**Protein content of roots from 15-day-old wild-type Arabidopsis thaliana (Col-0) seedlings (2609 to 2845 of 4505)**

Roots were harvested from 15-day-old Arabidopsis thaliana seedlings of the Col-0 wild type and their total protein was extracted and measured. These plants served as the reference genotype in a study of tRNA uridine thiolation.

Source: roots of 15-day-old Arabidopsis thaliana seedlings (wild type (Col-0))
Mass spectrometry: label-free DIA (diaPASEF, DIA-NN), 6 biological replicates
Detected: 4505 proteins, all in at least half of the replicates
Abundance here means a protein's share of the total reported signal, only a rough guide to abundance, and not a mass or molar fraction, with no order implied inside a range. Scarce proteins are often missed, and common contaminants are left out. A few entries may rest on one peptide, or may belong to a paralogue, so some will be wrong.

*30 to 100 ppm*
gene_name,name
2ODDC23.1,Homoarginine-6-hydroxylase 2-ODD-C23.1
3BETAHSD/D1,3beta-hydroxysteroid-dehydrogenase/decarboxylase isoform 1
AAP19-1,AP-1 complex subunit sigma-1
ABCC2,ABC transporter C family member 2
ABCG32,ABC transporter G family member 32
ACCT1,Acetyl-CoA acetyltransferase 1
ACLA-2,ATP-citrate synthase alpha chain protein 2
AHP2,Histidine-containing phosphotransfer protein 2
AK3,"Aspartokinase 3, chloroplastic"
AKR4C11,Aldo-keto reductase family 4 member C11
ALDH11A3,NADP-dependent glyceraldehyde-3-phosphate dehydrogenase
ALDH3F1,Aldehyde dehydrogenase family 3 member F1
AOX1A,"Ubiquinol oxidase 1a, mitochondrial"
ASPG1,Protein ASPARTIC PROTEASE IN GUARD CELL 1
At1g04970,Putative BPI/LBP family protein At1g04970
At1g19525,Pentatricopeptide repeat-containing protein At1g19525
At1g22280,Probable protein phosphatase 2C 9
At1g30730,Berberine bridge enzyme-like 11
At1g30760,Monolignol oxidoreductase AtBBE-like 13
At1g31850,Probable methyltransferase PMT20
At1g33040,Nascent polypeptide-associated complex subunit alpha-like protein 5
At1g44800,WAT1-related protein At1g44800
At1g69460,Transmembrane emp24 domain-containing protein p24delta10
At2g18193,AAA-ATPase At2g18193
At2g23540,GDSL esterase/lipase At2g23540
At2g25430,Putative clathrin assembly protein At2g25430
AT2S2/AT2S3,2S seed storage protein 2
At3g07570,Cytochrome b561 and DOMON domain-containing protein At3g07570
At3g15890,PTI1-like tyrosine-protein kinase At3g15890
At3g27390,Uncharacterized membrane protein At3g27390
At3g28570,"AAA-ATPase At3g28570, mitochondrial"
At3g57940,RNA cytidine acetyltransferase 2
At3g58180,Deoxyhypusine hydroxylase
At3g59480,Probable fructokinase-4
At4g13720,Inosine triphosphate pyrophosphatase
At4g17280,Cytochrome b561 and DOMON domain-containing protein At4g17280
At4g25390,Receptor-like serine/threonine-protein kinase At4g25390
At4g30220,Probable small nuclear ribonucleoprotein F
At4g31140,"Glucan endo-1,3-beta-glucosidase 5"
At4g31790,Probable diphthine methyl ester synthase
At5g07340,Calnexin homolog 2
At5g15980,Small ribosomal subunit protein mS81 (rPPR8)
At5g19370,"Rhodanese-like/PpiC domain-containing protein 12, chloroplastic"
At5g19680,Protein phosphatase 1 regulatory inhibitor subunit PPP1R7 homolog
At5g22100,Probable RNA 3'-terminal phosphate cyclase-like protein
At5g44400,Berberine bridge enzyme-like 26
At5g45490,Probable disease resistance protein At5g45490
At5g58770,Dehydrodolichyl diphosphate synthase 2
B'BETA,Serine/threonine protein phosphatase 2A 57 kDa regulatory subunit B' beta isoform
BASS2,"Sodium/pyruvate cotransporter BASS2, chloroplastic"
BDX,Protein BIIDXI
BET11,Bet1-like SNARE 1-1
BGAL5,Beta-galactosidase 5
BGLU15,Beta-glucosidase 15
BHP,Serine/threonine-protein kinase 12
BIG4,Brefeldin A-inhibited guanine nucleotide-exchange protein 4
BSL2,Serine/threonine-protein phosphatase BSL2
BXL4,Beta-D-xylosidase 4
CASP,Protein CASP
CBL3,Calcineurin B-like protein 3
CIA1,Protein CIA1
CK1,Probable choline kinase 1
CLPR2,"ATP-dependent Clp protease proteolytic subunit-related protein 2, chloroplastic"
CLPR3,"ATP-dependent Clp protease proteolytic subunit-related protein 3, chloroplastic"
CML20,Probable calcium-binding protein CML20
COB,Protein COBRA
COG3,Conserved oligomeric Golgi complex subunit 3
COG7,Conserved oligomeric Golgi complex subunit 7
CPN10-1,"10 kDa chaperonin 1, chloroplastic"
CRK19,Cysteine-rich receptor-like protein kinase 19
CRK2,CDPK-related kinase 2
CRK21,Cysteine-rich receptor-like protein kinase 21
CRWN4,Protein CROWDED NUCLEI 4
CSLA2,Glucomannan 4-beta-mannosyltransferase 2
CSN6A,COP9 signalosome complex subunit 6a
CTN,Splicing factor Cactin
CUL4,Cullin-4
CXE2,Probable carboxylesterase 2
CYP19-2,Peptidyl-prolyl cis-trans isomerase CYP19-2
CYP22,Peptidyl-prolyl cis-trans isomerase CYP22
CYP72A15,Cytochrome P450 72A15
CYP84A1,Cytochrome P450 84A1
D14,Strigolactone esterase D14
DCI1,"Delta(3,5)-Delta(2,4)-dienoyl-CoA isomerase, peroxisomal"
DHAR3,"Glutathione S-transferase DHAR3, chloroplastic"
DRP1E,Phragmoplastin DRP1E
ECH,Golgi apparatus membrane protein-like protein ECHIDNA
EHD1,EH domain-containing protein 1
EIF(ISO)4G2,Eukaryotic translation initiation factor isoform 4G-2
EIF4B3,Eukaryotic translation initiation factor 4B3
EMB2761,"Threonine--tRNA ligase, chloroplastic/mitochondrial 2"
EXL3,Protein EXORDIUM-like 3
FAP1,Fatty-acid-binding protein 1
FER4,"Ferritin-4, chloroplastic"
FH,"Frataxin, mitochondrial"
FIM5,Fimbrin-5
FLA8,Fasciclin-like arabinogalactan protein 8
FRO2,Ferric reduction oxidase 2
FTIP4,FT-interacting protein 4
FTSZ2-1,"Cell division protein FtsZ homolog 2-1, chloroplastic"
FUT1,Galactoside 2-alpha-L-fucosyltransferase
GAUT1,Polygalacturonate 4-alpha-galacturonosyltransferase
GDPDL3,Glycerophosphodiester phosphodiesterase GDPDL3
GET3B,ATPase GET3B
GFAT1,Glutamine--fructose-6-phosphate aminotransferase [isomerizing] 1
GGAT2,Glutamate--glyoxylate aminotransferase 2
GGPP3/GGPPS9,"Geranylgeranyl pyrophosphate synthase 3, chloroplastic"
GH3.6,Indole-3-acetic acid-amido synthetase GH3.6
GYRBM,"DNA gyrase subunit B, mitochondrial"
HDT4,Histone deacetylase HDT4
HEMB2,"Probable delta-aminolevulinic acid dehydratase 2, chloroplastic"
HLP,Large ribosomal subunit protein uL14mz
HP30-2,Chloroplastic import inner membrane translocase subunit HP30-2
HPAT1,Hydroxyproline O-arabinosyltransferase 1
HPAT2,Hydroxyproline O-arabinosyltransferase 2
HTD1,Protein HEAT STRESS TOLERANT DWD 1
HXK2,Hexokinase-2
ILL2,IAA-amino acid hydrolase ILR1-like 2
IMDH2,"3-isopropylmalate dehydrogenase 2, chloroplastic"
IMPA6,Importin subunit alpha-6
IPS2,Inositol-3-phosphate synthase isozyme 2
IQD2,Protein IQ-DOMAIN 2
JAL32,Jacalin-related lectin 32
KEG,E3 ubiquitin-protein ligase KEG
LARP6B,La-related protein 6B
LFNR1,"Ferredoxin--NADP reductase, leaf isozyme 1, chloroplastic"
MAP70.1,Microtubule-associated protein 70-1
MKK4/MKK5,Mitogen-activated protein kinase kinase 4
MOB1B/MOB1A,MOB kinase activator-like 1B
MOCS3,Adenylyltransferase and sulfurtransferase MOCS3
MOS4,Pre-mRNA-splicing factor SPF27 homolog
MPK8,Mitogen-activated protein kinase 8
MSRB3,Peptide methionine sulfoxide reductase B3
NAA25,N-terminal acetyltransferase B complex auxiliary subunit NAA25
NAPRT1,Nicotinate phosphoribosyltransferase 1
NBP35,Cytosolic Fe-S cluster assembly factor NBP35
ndhA,"NAD(P)H-quinone oxidoreductase subunit 1, chloroplastic"
NFD5,Small ribosomal subunit protein mS77 (rPPR2)
NFYB1,Nuclear transcription factor Y subunit B-1
NPF8.3,Protein NRT1/ PTR FAMILY 8.3
NPSN13,Novel plant SNARE 13
NRPB2,DNA-directed RNA polymerase II subunit 2
NTR1,"Thioredoxin reductase 1, mitochondrial"
ORP1C,Oxysterol-binding protein-related protein 1C
ORRM2,"Organelle RRM domain-containing protein 2, mitochondrial"
PAF2,Proteasome subunit alpha type-1-B
PAI1/PAI2,"N-(5'-phosphoribosyl)anthranilate isomerase 1, chloroplastic"
PAL4,Phenylalanine ammonia-lyase 4
PAP3,"Probable plastid-lipid-associated protein 3, chloroplastic"
PAP9,Probable inactive purple acid phosphatase 9
PAS1,Peptidyl-prolyl cis-trans isomerase PASTICCINO1
PBL8,Probable serine/threonine-protein kinase PBL8
PCBER1,Phenylcoumaran benzylic ether reductase 1
PCMP-E55/PCMP-E88,Pentatricopeptide repeat-containing protein At1g31430
PDR2,Probable manganese-transporting ATPase PDR2
PDX2,Probable pyridoxal 5'-phosphate synthase subunit PDX2
PER50,Peroxidase 50
PER64,Peroxidase 64
PFP-BETA2,Pyrophosphate--fructose 6-phosphate 1-phosphotransferase subunit beta 2
PHS2,"Alpha-glucan phosphorylase 2, cytosolic"
PME1,Pectinesterase 1
PMEI4,Pectinesterase inhibitor 4
POT3,Potassium transporter 3
PPOX2,"Protoporphyrinogen oxidase 2, chloroplastic/mitochondrial"
PRL1,Protein pleiotropic regulatory locus 1
PRN1,Pirin-1
PTI11,PTI1-like tyrosine-protein kinase 1
PU1,"Pullulanase 1, chloroplastic"
PUB1,Probable ubiquitin conjugation factor E4
PUR2,"Phosphoribosylamine--glycine ligase, chloroplastic"
PUR7,"Phosphoribosylaminoimidazole-succinocarboxamide synthase, chloroplastic"
PUX3,Plant UBX domain-containing protein 3
PVA41,Vesicle-associated protein 4-1
PXG4,Probable peroxygenase 4
RABA2D,Ras-related protein RABA2d
RAF24,RAF-like serine/threonine-protein kinase 24
RAPTOR1/RAPTOR2,Regulatory-associated protein of TOR 1
RBG6,Small ribosomal subunit protein mS86
RBX1A,RING-box protein 1a
RCA,"Ribulose bisphosphate carboxylase/oxygenase activase, chloroplastic"
REM1.4,Remorin 1.4
REP,Rab escort protein 1
RGLG4,E3 ubiquitin-protein ligase RGLG4
RH27,DEAD-box ATP-dependent RNA helicase 27
RH52,DEAD-box ATP-dependent RNA helicase 52
RH6,DEAD-box ATP-dependent RNA helicase 6
RH9,"DEAD-box ATP-dependent RNA helicase 9, mitochondrial"
RHM3,"Trifunctional UDP-glucose 4,6-dehydratase/UDP-4-keto-6-deoxy-D-glucose 3,5-epimerase/UDP-4-keto-L-rhamnose-reductase RHM3"
RLM1A,Disease resistance protein RML1A
RPE,"Ribulose-5-phosphate-3-epimerase, chloroplastic"
rpl2-A,Large ribosomal subunit protein uL2cz/uL2cy
RPL3B,Large ribosomal subunit protein uL3m
RPL5,Large ribosomal subunit protein uL5m
RPL7A,Large ribosomal subunit protein uL30z
RPS19,Small ribosomal subunit protein uS19m
RPS7,Small ribosomal subunit protein uS7m
RTNLB6,Reticulon-like protein B6
SAMC1,"S-adenosylmethionine carrier 1, chloroplastic/mitochondrial"
SCL5,Scarecrow-like protein 5
SCPL26,Serine carboxypeptidase-like 26
SDH2-2,"Succinate dehydrogenase [ubiquinone] iron-sulfur subunit 2, mitochondrial"
SDP6,"Glycerol-3-phosphate dehydrogenase SDP6, mitochondrial"
SEC10a/SEC10b,Exocyst complex component SEC10a
SEC23D,Protein transport protein SEC23 D
SH3P2,SH3 domain-containing protein 2
SNX2A,Sorting nexin 2A
SOT11,Cytosolic sulfotransferase 11
SPMS,Spermine synthase
SRF7,Protein STRUBBELIG-RECEPTOR FAMILY 7
SRK2D,Serine/threonine-protein kinase SRK2D
SSL5,Protein STRICTOSIDINE SYNTHASE-LIKE 5
SSRP1,FACT complex subunit SSRP1
STR2,Thiosulfate/3-mercaptopyruvate sulfurtransferase 2
SULTR1;2,Sulfate transporter 1.2
SWA1,Protein SLOW WALKER 1
SYNO,"Asparagine--tRNA ligase, chloroplastic/mitochondrial"
TAF15B,Transcription initiation factor TFIID subunit 15b
TDX,TPR repeat-containing thioredoxin TDX
TIK,TIR domain-containing protein
TIP41L,TIP41-like protein
TOM1,Tobamovirus multiplication protein 1
TPS5,"Alpha,alpha-trehalose-phosphate synthase [UDP-forming] 5"
TSB2,"Tryptophan synthase beta chain 2, chloroplastic"
TSC10A,3-dehydrosphinganine reductase TSC10A
UBA2C,UBP1-associated protein 2C
UBC13,Ubiquitin-conjugating enzyme E2 13
UGT76C5,UDP-glycosyltransferase 76C5
UGT76E9,UDP-glycosyltransferase 76E9
UPF1,Regulator of nonsense transcripts 1 homolog
VPS11,Vacuolar protein-sorting-associated protein 11 homolog
VPS51,Vacuolar protein sorting-associated protein 51 homolog
VSP2,Vegetative storage protein 2
VTE3,"2-methyl-6-phytyl-1,4-hydroquinone methyltransferase, chloroplastic"
WAV2,Alpha/beta hydrolase domain-containing protein WAV2
WDR55,WD repeat-containing protein 55
WHY3,"Single-stranded DNA-binding protein WHY3, chloroplastic"
XTH31,Xyloglucan endotransglucosylase/hydrolase protein 31